== A0A0B4J2E5 – Protein LOC102724159, Homo sapiens ==

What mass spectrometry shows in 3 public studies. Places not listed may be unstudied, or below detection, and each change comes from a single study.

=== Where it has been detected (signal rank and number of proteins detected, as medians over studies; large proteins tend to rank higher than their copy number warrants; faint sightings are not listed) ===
  CHME3 cells — no. 1900 of 3800 (1 study)
  A549-ACE2 cells — no. 2700 of 6300 (1 study)
  A549-ACE2 cells (Homo sapiens with Severe acute respiratory syndrome coronavirus 2) — no. 2700 of 6300 (1 study)
  giant cell tumor of bone cells — no. 2900 of 7000 (1 study)
  osteosarcoma cells — no. 3100 of 7100 (1 study)
  bone marrow mesenchymal stem cells — no. 3200 of 7100 (1 study)
  osteoblasts — no. 3800 of 7100 (1 study)